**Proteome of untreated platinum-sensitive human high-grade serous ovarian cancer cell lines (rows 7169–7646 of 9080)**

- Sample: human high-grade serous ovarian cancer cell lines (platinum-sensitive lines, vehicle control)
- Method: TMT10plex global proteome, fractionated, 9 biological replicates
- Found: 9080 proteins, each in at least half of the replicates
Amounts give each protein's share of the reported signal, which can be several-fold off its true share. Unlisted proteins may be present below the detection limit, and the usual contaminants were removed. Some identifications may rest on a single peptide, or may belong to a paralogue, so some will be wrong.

rank	gene	protein	amount (ppm)
7169	TMBIM6	Bax inhibitor 1	14
7170	RDH10	Retinol dehydrogenase 10	14
7171	SERPINI2	Serpin I2	14
7172	TMEM59	Transmembrane protein 59	14
7173	CDH4	Cadherin-4	14
7174	DCAKD	Dephospho-CoA kinase domain-containing protein	14
7175	JMJD7	Bifunctional peptidase and (3S)-lysyl hydroxylase JMJD7	14
7176	PODXL2	Podocalyxin-like protein 2	14
7177	USP30	Ubiquitin carboxyl-terminal hydrolase 30	14
7178	VWA1	von Willebrand factor A domain-containing protein 1	14
7179	ZNF511	Zinc finger protein 511	14
7180	COX18	Cytochrome c oxidase assembly protein COX18, mitochondrial	13
7181	PNMA8A	Paraneoplastic antigen-like protein 8A	13
7182	MED21	Mediator of RNA polymerase II transcription subunit 21	13
7183	ARMC5	Armadillo repeat-containing protein 5	13
7184	PDE6C	Cone cGMP-specific 3',5'-cyclic phosphodiesterase subunit alpha'	13
7185	VASN	Vasorin	13
7186	USP27X	Ubiquitin carboxyl-terminal hydrolase 27	13
7187	AGGF1	Angiogenic factor with G patch and FHA domains 1	13
7188	GRAMD4	GRAM domain-containing protein 4	13
7189	VMA21	Vacuolar ATPase assembly integral membrane protein VMA21	13
7190	ATP5MC2	ATP synthase F(0) complex subunit C2, mitochondrial	13
7191	COMMD5	COMM domain-containing protein 5	13
7192	ITM2C	Integral membrane protein 2C	13
7193	TCEA2	Transcription elongation factor A protein 2	13
7194	CISD3	CDGSH iron-sulfur domain-containing protein 3, mitochondrial	13
7195	SLC29A1	Equilibrative nucleoside transporter 1	13
7196	TBC1D12	TBC1 domain family member 12	13
7197	DPH7	Diphthine methyltransferase	13
7198	TGFBR1	TGF-beta receptor type-1	13
7199	S100A9	Protein S100-A9	13
7200	ZZZ3	ZZ-type zinc finger-containing protein 3	13
7201	PGPEP1	Pyroglutamyl-peptidase 1	13
7202	IRAK3	Interleukin-1 receptor-associated kinase 3	13
7203	LIPE	Hormone-sensitive lipase	13
7204	DNAJC24	DnaJ homolog subfamily C member 24	13
7205	KLHL42	Kelch-like protein 42	13
7206	PCGF1	Polycomb group RING finger protein 1	13
7207	GARRE1	Granule associated Rac and RHOG effector protein 1	13
7208	EYA4	Protein phosphatase EYA4	13
7209	UBL3	Ubiquitin-like protein 3	13
7210	CCDC14	Coiled-coil domain-containing protein 14	13
7211	IFT140	Intraflagellar transport protein 140 homolog	13
7212	TRAPPC13	Trafficking protein particle complex subunit 13	13
7213	ALS2CL	ALS2 C-terminal-like protein	13
7214	TPCN1	Two pore channel protein 1	13
7215	RAB11FIP4	Rab11 family-interacting protein 4	13
7216	EMB	Embigin	13
7217	TSPAN31	Tetraspanin-31	13
7218	NFYA	Nuclear transcription factor Y subunit alpha	13
7219	TRERF1	Transcriptional-regulating factor 1	13
7220	PARP16	Protein mono-ADP-ribosyltransferase PARP16	13
7221	CEBPZOS	Protein CEBPZOS	13
7222	VCAN	Versican core protein	13
7223	REXO1	RNA exonuclease 1 homolog	13
7224	C9JYP6	C9JYP6_HUMAN Uncharacterized protein	13
7225	NAA38	N-alpha-acetyltransferase 38, NatC auxiliary subunit	13
7226	FBXL17	F-box/LRR-repeat protein 17	13
7227	GPR108	Protein GPR108	13
7228	SEC22A	Vesicle-trafficking protein SEC22a	13
7229	CCDC120	Coiled-coil domain-containing protein 120	13
7230	FKBPL	FK506-binding protein-like	13
7231	FBXW9	F-box/WD repeat-containing protein 9	13
7232	FAM200C	Protein FAM200C	13
7233	ANKRD40	Ankyrin repeat domain-containing protein 40	13
7234	RHBDD2	Rhomboid domain-containing protein 2	13
7235	CENPP	Centromere protein P	13
7236	CDIN1	CDAN1-interacting nuclease 1	13
7237	NAB1	NGFI-A-binding protein 1	13
7238	ACSL6	Long-chain-fatty-acid--CoA ligase 6	13
7239	NIN	Ninein	13
7240	ZKSCAN8	Zinc finger protein with KRAB and SCAN domains 8	13
7241	HSPBAP1	HSPB1-associated protein 1	13
7242	TYSND1	Peroxisomal leader peptide-processing protease	13
7243	ALKBH2	DNA oxidative demethylase ALKBH2	13
7244	HSP90AB4P	Putative heat shock protein HSP 90-beta 4	13
7245	DESI2	Deubiquitinase DESI2	13
7246	ALPP	Alkaline phosphatase, placental type	13
7247	SFT2D3	Vesicle transport protein SFT2C	13
7248	TAGLN3	Transgelin-3	13
7249	CD40	Tumor necrosis factor receptor superfamily member 5	13
7250	DPH3	Diphthamide biosynthesis protein 3	13
7251	C14orf119	Uncharacterized protein C14orf119	13
7252	PHACTR2	Phosphatase and actin regulator 2	13
7253	TMEM184C	Transmembrane protein 184C	13
7254	KCTD21	BTB/POZ domain-containing protein KCTD21	13
7255	TFAP2A	Transcription factor AP-2-alpha	13
7256	TADA2A	Transcriptional adapter 2-alpha	13
7257	GMNN	Geminin	13
7258	IFNLR1	Interferon lambda receptor 1	13
7259	SEMA3C	Semaphorin-3C	13
7260	ARHGEF10L	Rho guanine nucleotide exchange factor 10-like protein	13
7261	TMEM97	Sigma intracellular receptor 2	13
7262	SBF2	Myotubularin-related protein 13	13
7263	SELENOO	Protein adenylyltransferase SelO, mitochondrial	13
7264	TEC	Tyrosine-protein kinase Tec	13
7265	PABPN1	Polyadenylate-binding protein 2	13
7266	KLHL23	Kelch-like protein 23	13
7267	TAF10	Transcription initiation factor TFIID subunit 10	13
7268	RPAIN	RPA-interacting protein	13
7269	MPLKIP	M-phase-specific PLK1-interacting protein	13
7270	ATF1	Cyclic AMP-dependent transcription factor ATF-1	13
7271	SCLT1	Sodium channel and clathrin linker 1	13
7272	DUSP9	Dual specificity protein phosphatase 9	13
7273	VRK3	Serine/threonine-protein kinase VRK3	13
7274	UBBP4	J3QRK5_HUMAN Protein UBBP4	13
7275	BRI3BP	BRI3-binding protein	13
7276	HERC6	Probable E3 ubiquitin-protein ligase HERC6	13
7277	VTCN1	V-set domain-containing T-cell activation inhibitor 1	13
7278	CCDC71L	Coiled-coil domain-containing protein 71L	13
7279	ZNF827	Zinc finger protein 827	13
7280	DNAH9	Dynein axonemal heavy chain 9	13
7281	SVBP	Small vasohibin-binding protein	13
7282	B4GALT3	Beta-1,4-galactosyltransferase 3	13
7283	TRAM2	Translocating chain-associated membrane protein 2	13
7284	PXDC1	PX domain-containing protein 1	13
7285	JOSD2	Josephin-2	13
7286	CHSY3	Chondroitin sulfate synthase 3	13
7287	APBA3	Amyloid-beta A4 precursor protein-binding family A member 3	13
7288	PLEKHA8	Pleckstrin homology domain-containing family A member 8	13
7289	BTG3	Protein BTG3	13
7290	RABAC1	Prenylated Rab acceptor protein 1	13
7291	SNTA1	Alpha-1-syntrophin	13
7292	FBXL4	F-box/LRR-repeat protein 4	13
7293	ULK1	Serine/threonine-protein kinase ULK1	13
7294	MIS12	Protein MIS12 homolog	13
7295	C1GALT1C1	C1GALT1-specific chaperone 1	13
7296	PRAF2	PRA1 family protein 2	13
7297	CCHCR1	Coiled-coil alpha-helical rod protein 1	13
7298	TCHP	Trichoplein keratin filament-binding protein	13
7299	APPBP2	Amyloid protein-binding protein 2	13
7300	NOTCH1	Neurogenic locus notch homolog protein 1	13
7301	ARSB	Arylsulfatase B	13
7302	MT-ND1	NADH-ubiquinone oxidoreductase chain 1	13
7303	POLR3G	DNA-directed RNA polymerase III subunit RPC7	13
7304	PATZ1	POZ-, AT hook-, and zinc finger-containing protein 1	13
7305	DHRS11	Dehydrogenase/reductase SDR family member 11	13
7306	N4BP2	NEDD4-binding protein 2	13
7307	EPC2	Enhancer of polycomb homolog 2	13
7308	CLIC3	Chloride intracellular channel protein 3	13
7309	KLHDC2	Kelch domain-containing protein 2	13
7310	PABPC5	Polyadenylate-binding protein 5	13
7311	TMEM9	Proton-transporting V-type ATPase complex assembly regulator TMEM9	13
7312	PPTC7	Protein phosphatase PTC7 homolog	12
7313	ATXN7L3	Ataxin-7-like protein 3	12
7314	NRIP1	Nuclear receptor-interacting protein 1	12
7315	ZBED1	E3 SUMO-protein ligase ZBED1	12
7316	ESCO1	N-acetyltransferase ESCO1	12
7317	SARDH	Sarcosine dehydrogenase, mitochondrial	12
7318	KLHL36	Kelch-like protein 36	12
7319	TPPP3	Tubulin polymerization-promoting protein family member 3	12
7320	IFITM3	Interferon-induced transmembrane protein 3	12
7321	TMEM41A	Transmembrane protein 41A	12
7322	OSBPL5	Oxysterol-binding protein-related protein 5	12
7323	RBX1	E3 ubiquitin-protein ligase RBX1	12
7324	CLDN6	Claudin-6	12
7325	ARL4C	ADP-ribosylation factor-like protein 4C	12
7326	SGSM3	Small G protein signaling modulator 3	12
7327	ABHD17B	Alpha/beta hydrolase domain-containing protein 17B	12
7328	ANTXR1	Anthrax toxin receptor 1	12
7329	ISG20	Interferon-stimulated gene 20 kDa protein	12
7330	TASP1	Threonine aspartase 1	12
7331	SLC35G2	Solute carrier family 35 member G2	12
7332	MTERF1	Transcription termination factor 1, mitochondrial	12
7333	FERRY3	Ferry endosomal RAB5 effector complex subunit 3	12
7334	SYN2	Synapsin-2	12
7335	CD58	Lymphocyte function-associated antigen 3	12
7336	SMAD3	Mothers against decapentaplegic homolog 3	12
7337	RPGRIP1L	Protein fantom	12
7338	MED19	Mediator of RNA polymerase II transcription subunit 19	12
7339	SH3YL1	SH3 domain-containing YSC84-like protein 1	12
7340	BOK	Bcl-2-related ovarian killer protein	12
7341	PNPLA4	Patatin-like phospholipase domain-containing protein 4	12
7342	MRNIP	MRN complex-interacting protein	12
7343	SERGEF	Secretion-regulating guanine nucleotide exchange factor	12
7344	CRACD	Capping protein-inhibiting regulator of actin dynamics	12
7345	INIP	SOSS complex subunit C	12
7346	HMGN2	Non-histone chromosomal protein HMG-17	12
7347	ANTKMT	Adenine nucleotide translocase lysine N-methyltransferase	12
7348	C9orf72	Guanine nucleotide exchange factor C9orf72	12
7349	APOBEC3F	DNA dC->dU-editing enzyme APOBEC-3F	12
7350	SOCS6	Suppressor of cytokine signaling 6	12
7351	RAB11FIP2	Rab11 family-interacting protein 2	12
7352	SLC35B1	Solute carrier family 35 member B1	12
7353	C18orf21	UPF0711 protein C18orf21	12
7354	SPPL2B	Signal peptide peptidase-like 2B	12
7355	CDK2AP1	Cyclin-dependent kinase 2-associated protein 1	12
7356	FAM168A	Protein FAM168A	12
7357	ERG28	Ergosterol biosynthetic protein 28 homolog	12
7358	FAM107A	Actin-associated protein FAM107A	12
7359	MFHAS1	Malignant fibrous histiocytoma-amplified sequence 1	12
7360	TAF1B	TATA box-binding protein-associated factor RNA polymerase I subunit B	12
7361	CFAP97	Cilia- and flagella-associated protein 97	12
7362	CTSH	Pro-cathepsin H	12
7363	TRPC1	Short transient receptor potential channel 1	12
7364	NUDT8	Mitochondrial coenzyme A diphosphatase NUDT8	12
7365	TNKS	Poly [ADP-ribose] polymerase tankyrase-1	12
7366	TMEM106C	Transmembrane protein 106C	12
7367	INTS15	Integrator complex subunit 15	12
7368	SNX21	Sorting nexin-21	12
7369	AGPAT1	1-acyl-sn-glycerol-3-phosphate acyltransferase alpha	12
7370	SP4	Transcription factor Sp4	12
7371	AMPD3	AMP deaminase 3	12
7372	ADCY9	Adenylate cyclase type 9	12
7373	CPNE4	Copine-4	12
7374	PEX12	Peroxisome assembly protein 12	12
7375	PXMP2	Peroxisomal membrane protein 2	12
7376	BCL7B	B-cell CLL/lymphoma 7 protein family member B	12
7377	TMEM128	Transmembrane protein 128	12
7378	KLF5	Krueppel-like factor 5	12
7379	ERN1	Serine/threonine-protein kinase/endoribonuclease IRE1	12
7380	KIF18B	Kinesin-like protein KIF18B	12
7381	PANX1	Pannexin-1	12
7382	FRS2	Fibroblast growth factor receptor substrate 2	12
7383	SARAF	Store-operated calcium entry-associated regulatory factor	12
7384	ST3GAL4	CMP-N-acetylneuraminate-beta-galactosamide-alpha-2,3-sialyltransferase 4	12
7385	UBTD1	Ubiquitin domain-containing protein 1	12
7386	HSPB8	Heat shock protein beta-8	12
7387	COPRS	Coordinator of PRMT5 and differentiation stimulator	12
7388	MBNL2	Muscleblind-like protein 2	12
7389	FEZ2	Fasciculation and elongation protein zeta-2	12
7390	BET1L	BET1-like protein	12
7391	TROAP	Tastin	12
7392	CADM4	Cell adhesion molecule 4	12
7393	WEE1	Wee1-like protein kinase	12
7394	LSM3	U6 snRNA-associated Sm-like protein LSm3	12
7395	PLEKHG2	Pleckstrin homology domain-containing family G member 2	12
7396	R3HDM2	R3H domain-containing protein 2	12
7397	PRMT6	Protein arginine N-methyltransferase 6	12
7398	E2F5	Transcription factor E2F5	12
7399	FKRP	Ribitol 5-phosphate transferase FKRP	12
7400	SUV39H1	Histone-lysine N-methyltransferase SUV39H1	12
7401	PEG3	Paternally-expressed gene 3 protein	12
7402	DGAT1	Diacylglycerol O-acyltransferase 1	12
7403	FBXW8	F-box/WD repeat-containing protein 8	12
7404	PPRC1	Peroxisome proliferator-activated receptor gamma coactivator-related protein 1	12
7405	ZMIZ2	Zinc finger MIZ domain-containing protein 2	12
7406	LOX	Protein-lysine 6-oxidase	12
7407	NMRK1	Nicotinamide riboside kinase 1	12
7408	DENND6A	Protein DENND6A	12
7409	GPNMB	Transmembrane glycoprotein NMB	12
7410	IGF2	Insulin-like growth factor 2	12
7411	DNAH5	Dynein axonemal heavy chain 5	12
7412	SFT2D2	Vesicle transport protein SFT2B	12
7413	TFDP2	Transcription factor Dp-2	12
7414	PDF	Peptide deformylase, mitochondrial	12
7415	ZNF597	Zinc finger protein 597	12
7416	SYK	Tyrosine-protein kinase SYK	12
7417	TNS2	Tensin-2	12
7418	BACE2	Beta-secretase 2	12
7419	ATF7	Cyclic AMP-dependent transcription factor ATF-7	12
7420	ADGRG1	Adhesion G-protein coupled receptor G1	12
7421	DCUN1D3	DCN1-like protein 3	12
7422	MBTPS1	Membrane-bound transcription factor site-1 protease	12
7423	CD74	HLA class II histocompatibility antigen gamma chain	12
7424	RNF41	E3 ubiquitin-protein ligase NRDP1	12
7425	ALDH3B1	Aldehyde dehydrogenase family 3 member B1	12
7426	ADAMTS1	A disintegrin and metalloproteinase with thrombospondin motifs 1	12
7427	RNF121	E3 ubiquitin ligase RNF121	12
7428	GAB2	GRB2-associated-binding protein 2	11
7429	EPB41L4B	Band 4.1-like protein 4B	11
7430	MCUB	Calcium uniporter regulatory subunit MCUb, mitochondrial	11
7431	AMMECR1L	AMMECR1-like protein	11
7432	RNF187	E3 ubiquitin-protein ligase RNF187	11
7433	BLOC1S3	Biogenesis of lysosome-related organelles complex 1 subunit 3	11
7434	ZBTB9	Zinc finger and BTB domain-containing protein 9	11
7435	COX20	Cytochrome c oxidase assembly protein COX20, mitochondrial	11
7436	GFPT2	Glutamine--fructose-6-phosphate aminotransferase [isomerizing] 2	11
7437	MINDY2	Ubiquitin carboxyl-terminal hydrolase MINDY-2	11
7438	NDOR1	NADPH-dependent diflavin oxidoreductase 1	11
7439	TMOD2	Tropomodulin-2	11
7440	PROSER1	Proline and serine-rich protein 1	11
7441	ADARB1	Double-stranded RNA-specific editase 1	11
7442	CHCHD4	Mitochondrial intermembrane space import and assembly protein 40	11
7443	ACOT11	Acyl-coenzyme A thioesterase 11	11
7444	LITAF	Lipopolysaccharide-induced tumor necrosis factor-alpha factor	11
7445	RIT1	GTP-binding protein Rit1	11
7446	SPP1	Osteopontin	11
7447	LUC7L2	Putative RNA-binding protein Luc7-like 2	11
7448	NAAA	N-acylethanolamine-hydrolyzing acid amidase	11
7449	CENATAC	Centrosomal AT-AC splicing factor	11
7450	TATDN2	3'-5' RNA nuclease TATDN2	11
7451	TTC14	Tetratricopeptide repeat protein 14	11
7452	MITD1	MIT domain-containing protein 1	11
7453	DEPTOR	DEP domain-containing mTOR-interacting protein	11
7454	PJA2	E3 ubiquitin-protein ligase Praja-2	11
7455	ORMDL3	ORM1-like protein 3	11
7456	WDTC1	WD and tetratricopeptide repeats protein 1	11
7457	PCDHB2	Protocadherin beta-2	11
7458	CENPS	Centromere protein S	11
7459	CCNDBP1	Cyclin-D1-binding protein 1	11
7460	MDFIC	MyoD family inhibitor domain-containing protein	11
7461	TMEM68	DGAT1/2-independent enzyme synthesizing storage lipids	11
7462	SERPING1	Plasma protease C1 inhibitor	11
7463	ELOVL5	Very long chain fatty acid elongase 5	11
7464	CIBAR1	CBY1-interacting BAR domain-containing protein 1	11
7465	EPDR1	Mammalian ependymin-related protein 1	11
7466	H2BC1	Histone H2B type 1-A	11
7467	MYSM1	Deubiquitinase MYSM1	11
7468	FKTN	Ribitol-5-phosphate transferase FKTN	11
7469	LNX2	Ligand of Numb protein X 2	11
7470	ANKRD16	Ankyrin repeat domain-containing protein 16	11
7471	FYN	Tyrosine-protein kinase Fyn	11
7472	SLIT3	Slit homolog 3 protein	11
7473	HSPA1L	Heat shock 70 kDa protein 1-like	11
7474	ST3GAL1	CMP-N-acetylneuraminate-beta-galactosamide-alpha-2,3-sialyltransferase 1	11
7475	SALL2	Sal-like protein 2	11
7476	EFEMP1	EGF-containing fibulin-like extracellular matrix protein 1	11
7477	LRR1	Leucine-rich repeat protein 1	11
7478	KSR1	Kinase suppressor of Ras 1	11
7479	SLFN12	Ribonuclease SLFN12	11
7480	FBRSL1	Fibrosin-1-like protein	11
7481	MAN2B2	Epididymis-specific alpha-mannosidase	11
7482	CYB561	Transmembrane ascorbate-dependent reductase CYB561	11
7483	NRROS	Transforming growth factor beta activator LRRC33	11
7484	PRR14	Proline-rich protein 14	11
7485	PRKD3	Serine/threonine-protein kinase D3	11
7486	PTPRB	Receptor-type tyrosine-protein phosphatase beta	11
7487	TTYH3	Protein tweety homolog 3	11
7488	MBP	Myelin basic protein	11
7489	IGSF8	Immunoglobulin superfamily member 8	11
7490	LGSN	Lengsin	11
7491	RCN3	Reticulocalbin-3	11
7492	GORASP1	Golgi reassembly-stacking protein 1	11
7493	CACNA2D1	Voltage-dependent calcium channel subunit alpha-2/delta-1	11
7494	C16orf87	UPF0547 protein C16orf87	11
7495	TICRR	Treslin	11
7496	NFATC1	Nuclear factor of activated T-cells, cytoplasmic 1	11
7497	WDR53	WD repeat-containing protein 53	11
7498	RNF146	E3 ubiquitin-protein ligase RNF146	11
7499	RTEL1	Regulator of telomere elongation helicase 1	11
7500	RPL26L1	Ribosomal protein uL24-like	11
7501	BBS9	Protein PTHB1	11
7502	OXLD1	Oxidoreductase-like domain-containing protein 1	11
7503	DPM3	Dolichol-phosphate mannosyltransferase subunit 3	11
7504	RHBDF1	Inactive rhomboid protein 1	11
7505	CHKB	Choline/ethanolamine kinase	11
7506	LAGE3	EKC/KEOPS complex subunit LAGE3	11
7507	TMEM243	Transmembrane protein 243	11
7508	ZNF444	Zinc finger protein 444	11
7509	LENG1	Leukocyte receptor cluster member 1	11
7510	CASZ1	Zinc finger protein castor homolog 1	11
7511	GPRASP2	G-protein coupled receptor-associated sorting protein 2	11
7512	TMCO3	Transmembrane and coiled-coil domain-containing protein 3	11
7513	FAM118A	Protein FAM118A	11
7514	SLC6A9	Sodium- and chloride-dependent glycine transporter 1	11
7515	COLGALT2	Procollagen galactosyltransferase 2	11
7516	GRIP1	Glutamate receptor-interacting protein 1	11
7517	METAP1D	Methionine aminopeptidase 1D, mitochondrial	11
7518	VKORC1	Vitamin K epoxide reductase complex subunit 1	11
7519	ARSD	Arylsulfatase D	11
7520	MCOLN1	Mucolipin-1	11
7521	EEF2KMT	Protein-lysine N-methyltransferase EEF2KMT	11
7522	STK35	Serine/threonine-protein kinase 35	11
7523	SNRNP48	U11/U12 small nuclear ribonucleoprotein 48 kDa protein	11
7524	CTNNBIP1	Beta-catenin-interacting protein 1	11
7525	HEXIM2	Protein HEXIM2	11
7526	ABHD17A	Alpha/beta hydrolase domain-containing protein 17A	11
7527	NME2P1	Putative nucleoside diphosphate kinase	11
7528	LXN	Latexin	11
7529	SLCO2A1	Solute carrier organic anion transporter family member 2A1	11
7530	CLUAP1	Clusterin-associated protein 1	11
7531	XRCC3	DNA repair protein XRCC3	11
7532	LTBR	Tumor necrosis factor receptor superfamily member 3	11
7533	MKNK2	MAP kinase-interacting serine/threonine-protein kinase 2	11
7534	ZDBF2	DBF4-type zinc finger-containing protein 2	11
7535	HAUS7	HAUS augmin-like complex subunit 7	10
7536	CPTP	Ceramide-1-phosphate transfer protein	10
7537	KMT5A	N-lysine methyltransferase KMT5A	10
7538	DTWD1	tRNA-uridine aminocarboxypropyltransferase 1	10
7539	NAT9	Alpha/beta-tubulin-N-acetyltransferase 9	10
7540	STK33	Serine/threonine-protein kinase 33	10
7541	MLLT11	Protein AF1q	10
7542	ZNRF2	E3 ubiquitin-protein ligase ZNRF2	10
7543	PRR14L	Protein PRR14L	10
7544	ZDHHC21	Palmitoyltransferase ZDHHC21	10
7545	USP51	Ubiquitin carboxyl-terminal hydrolase 51	10
7546	ALG3	Dol-P-Man:Man(5)GlcNAc(2)-PP-Dol alpha-1,3-mannosyltransferase	10
7547	FSD1L	FSD1-like protein	10
7548	SLC29A2	Equilibrative nucleoside transporter 2	10
7549	LYRM2	LYR motif-containing protein 2	10
7550	IL1A	Interleukin-1 alpha	10
7551	MYO3B	Myosin-IIIb	10
7552	GAS6	Growth arrest-specific protein 6	10
7553	RMI2	RecQ-mediated genome instability protein 2	10
7554	EFCAB7	EF-hand calcium-binding domain-containing protein 7	10
7555	CDIPT	CDP-diacylglycerol--inositol 3-phosphatidyltransferase	10
7556	DIP2C	Disco-interacting protein 2 homolog C	10
7557	PSEN1	Presenilin-1	10
7558	POP5	Ribonuclease P/MRP protein subunit POP5	10
7559	ZFX	Zinc finger X-chromosomal protein	10
7560	CYP4F22	Ultra-long-chain fatty acid omega-hydroxylase	10
7561	PLEKHO2	Pleckstrin homology domain-containing family O member 2	10
7562	DPY19L4	Probable C-mannosyltransferase DPY19L4	10
7563	AMOTL1	Angiomotin-like protein 1	10
7564	DPAGT1	UDP-N-acetylglucosamine--dolichyl-phosphate N-acetylglucosaminephosphotransferase	10
7565	ANKRD44	Serine/threonine-protein phosphatase 6 regulatory ankyrin repeat subunit B	10
7566	TCTN3	Tectonic-3	10
7567	LRRC7	Leucine-rich repeat-containing protein 7	10
7568	FITM2	Acyl-coenzyme A diphosphatase FITM2	10
7569	ZNF746	Zinc finger protein 746	10
7570	CLYBL	Citramalyl-CoA lyase, mitochondrial	10
7571	AASDH	Beta-alanine-activating enzyme	10
7572	ZCCHC2	Zinc finger CCHC domain-containing protein 2	10
7573	SLC25A25	Mitochondrial adenyl nucleotide antiporter SLC25A25	10
7574	SAPCD2	Suppressor APC domain-containing protein 2	10
7575	AXIN1	H0Y830_HUMAN Axin-1	10
7576	NFKBIL1	NF-kappa-B inhibitor-like protein 1	10
7577	ROBO1	Roundabout homolog 1	10
7578	ETV3	ETS translocation variant 3	10
7579	MFSD5	Molybdate-anion transporter	10
7580	DFFB	DNA fragmentation factor subunit beta	9.9
7581	PPP1R14A	Protein phosphatase 1 regulatory subunit 14A	9.9
7582	ZNF329	Zinc finger protein 329	9.9
7583	MIGA2	Mitoguardin 2	9.9
7584	CLDN1	Claudin-1	9.9
7585	BCL2L11	Bcl-2-like protein 11	9.9
7586	ASB9	Ankyrin repeat and SOCS box protein 9	9.9
7587	KLHL12	Kelch-like protein 12	9.9
7588	NID2	Nidogen-2	9.9
7589	USP38	Ubiquitin carboxyl-terminal hydrolase 38	9.9
7590	SCIN	Scinderin	9.9
7591	MRPS21	Small ribosomal subunit protein bS21m	9.9
7592	DEPDC5	GATOR1 complex protein DEPDC5	9.8
7593	METTL18	Histidine protein methyltransferase 1 homolog	9.8
7594	PFDN4	Prefoldin subunit 4	9.8
7595	ASXL1	Polycomb group protein ASXL1	9.8
7596	MT-CO3	Cytochrome c oxidase subunit 3	9.8
7597	TBC1D17	TBC1 domain family member 17	9.8
7598	TXNDC11	Thioredoxin domain-containing protein 11	9.8
7599	PALD1	Paladin	9.8
7600	PPM1L	Protein phosphatase 1L	9.8
7601	TMEM9B	Transmembrane protein 9B	9.8
7602	CFB	Complement factor B	9.8
7603	SCD5	Stearoyl-CoA desaturase 5	9.8
7604	TERF1	Telomeric repeat-binding factor 1	9.8
7605	NADK	NAD kinase	9.8
7606	AP1AR	AP-1 complex-associated regulatory protein	9.8
7607	TOPORS	E3 ubiquitin-protein ligase Topors	9.8
7608	SLC9A7	Sodium/hydrogen exchanger 7	9.8
7609	BRMS1	Breast cancer metastasis-suppressor 1	9.7
7610	SESN2	Sestrin-2	9.7
7611	GLMP	Glycosylated lysosomal membrane protein	9.7
7612	TEX15	Testis-expressed protein 15	9.7
7613	PHF1	PHD finger protein 1	9.7
7614	IFNAR1	Interferon alpha/beta receptor 1	9.7
7615	RNF141	RING finger protein 141	9.7
7616	C1D	Nuclear nucleic acid-binding protein C1D	9.7
7617	CXXC5	CXXC-type zinc finger protein 5	9.7
7618	POLK	DNA polymerase kappa	9.7
7619	AGPAT4	1-acyl-sn-glycerol-3-phosphate acyltransferase delta	9.7
7620	DDX25	ATP-dependent RNA helicase DDX25	9.7
7621	FBXW2	F-box/WD repeat-containing protein 2	9.7
7622	ROMO1	Reactive oxygen species modulator 1	9.7
7623	TYW3	tRNA wybutosine-synthesizing protein 3 homolog	9.6
7624	AEBP2	Zinc finger protein AEBP2	9.6
7625	SLC25A52	Mitochondrial nicotinamide adenine dinucleotide transporter SLC25A52	9.6
7626	ZNRF1	E3 ubiquitin-protein ligase ZNRF1	9.6
7627	MAP3K5	Mitogen-activated protein kinase kinase kinase 5	9.6
7628	FAM98C	Protein FAM98C	9.6
7629	DYNC2I2	Cytoplasmic dynein 2 intermediate chain 2	9.6
7630	SGK3	Serine/threonine-protein kinase Sgk3	9.6
7631	FAM169A	Soluble lamin-associated protein of 75 kDa	9.6
7632	DYNLT2B	Dynein light chain Tctex-type protein 2B	9.6
7633	PIGB	GPI alpha-1,2-mannosyltransferase 3	9.6
7634	CLOCK	Circadian locomoter output cycles protein kaput	9.6
7635	FBXL19	F-box/LRR-repeat protein 19	9.6
7636	KCT2	Keratinocyte-associated transmembrane protein 2	9.5
7637	PCNX3	Pecanex-like protein 3	9.5
7638	TUSC2	Tumor suppressor candidate 2	9.5
7639	DDX11L8	Putative ATP-dependent DNA helicase DDX11-like protein 8	9.5
7640	FANCE	Fanconi anemia group E protein	9.5
7641	RFX7	DNA-binding protein RFX7	9.5
7642	GALNT11	Polypeptide N-acetylgalactosaminyltransferase 11	9.5
7643	TBCCD1	TBCC domain-containing protein 1	9.5
7644	RIN3	Ras and Rab interactor 3	9.5
7645	FBXO17	F-box only protein 17	9.5
7646	TMEM267	Transmembrane protein 267	9.5